**myo-Inositol 1-phosphate**

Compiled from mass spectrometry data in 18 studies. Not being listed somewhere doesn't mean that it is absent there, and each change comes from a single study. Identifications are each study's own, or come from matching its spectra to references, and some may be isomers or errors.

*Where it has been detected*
- leaf (Lactuca sativa) [2 studies]
- gastrocnemius muscle (Mus musculus) [2 studies]
- seedling (Arabidopsis thaliana) [1 study]
- shoot (Arabidopsis thaliana) [1 study]
- cultured cells (Beauveria bassiana) [1 study]
- hypocotyl explant (Brassica napus) [1 study]
- larva (Duponchelia fovealis) [1 study]
- larva (Duponchelia fovealis with Beauveria bassiana) [1 study]
- IMR-90 cells (Homo sapiens) [1 study]
- embryo (Hordeum vulgare) [1 study]
- seed (Lens culinaris) [1 study]
- leaf (Oryza sativa) [1 study]
- caryopsis (Oryza sativa) [1 study]
- grain (Oryza sativa) [1 study]
- ovary (Solanum lycopersicum) [1 study]
- root (Thesium chinense) [1 study]
- haustorium (Thesium chinense) [1 study]
- seed (Vigna unguiculata) [1 study]

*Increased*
- seeds of Lens culinaris cv. Anicia | early imbibition at 30°C (8 h) vs dry seeds | 2.1× (n=3)